Arabidopsis thaliana U-box domain-containing protein 13 (PUB13) [Q9SNC6]

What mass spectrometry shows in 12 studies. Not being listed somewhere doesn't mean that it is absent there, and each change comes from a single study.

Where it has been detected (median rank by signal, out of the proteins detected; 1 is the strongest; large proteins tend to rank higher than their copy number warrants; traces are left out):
  whole plant  rank 3700 of 8500 (2 studies, 3300 to 4000)
  root  rank 3500 of 7800 (2 studies, 3400 to 3700)
  shoot  rank 2500 of 3700 (1 study)
  seedling  rank 3600 of 6200 (4 studies, 3000 to 4100)
  seed  rank 4600 of 7800 (1 study)

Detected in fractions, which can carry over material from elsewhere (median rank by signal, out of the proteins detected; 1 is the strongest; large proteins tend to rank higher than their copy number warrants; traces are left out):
  chloroplasts  rank 510 of 3700 (1 study)

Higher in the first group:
  pNHP1 line vs wild type [leaves of 28-day-old Arabidopsis thaliana plants]: 1.8-fold (n=3)
  pNHP2 line vs wild type [leaves of 28-day-old Arabidopsis thaliana plants]: 2.1-fold (n=3)
  carbon starvation vs control with carbon, in atg5 knockout [Arabidopsis thaliana plants]: 1.9-fold (n=4)
  nitrogen starvation vs control with nitrogen, in atg7 knockout [Arabidopsis thaliana plants]: 1.5-fold (n=4)
  carbon starvation vs control with carbon, in atg8 nine-gene mutant [Arabidopsis thaliana plants]: 1.7-fold (n=4)
  nitrogen starvation vs control with nitrogen, in atg8 nine-gene mutant [Arabidopsis thaliana plants]: 1.5-fold (n=4)

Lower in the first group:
  lon1-1 mutant vs wild type Col-0 [8-day-old dark-grown seedlings of Arabidopsis thaliana]: 1.5-fold (n=3)